== Homeobox protein Hox-D10 (HOXD10) in Homo sapiens [P28358] ==

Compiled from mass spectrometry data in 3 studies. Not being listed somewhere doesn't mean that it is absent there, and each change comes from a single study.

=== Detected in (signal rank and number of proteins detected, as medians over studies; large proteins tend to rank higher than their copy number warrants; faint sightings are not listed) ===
* iPSC-derived neural stem cells [no. 680 of 1500 (1 study)]
* iPSC-derived neural stem cells (Homo sapiens with Zika virus) [no. 690 of 1500 (1 study)]
* iPSC-derived neural stem cells (Homo sapiens with Dengue virus) [no. 740 of 1500 (1 study)]
* T-REx-293 cells [no. 5000 of 8900 (1 study)]

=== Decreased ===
* hypoxia (1% O2, 24 h) vs normoxia (20% O2, 24 h) [primary proximal tubular epithelial cells cultured from human kidney]: 1.4-fold (n=3)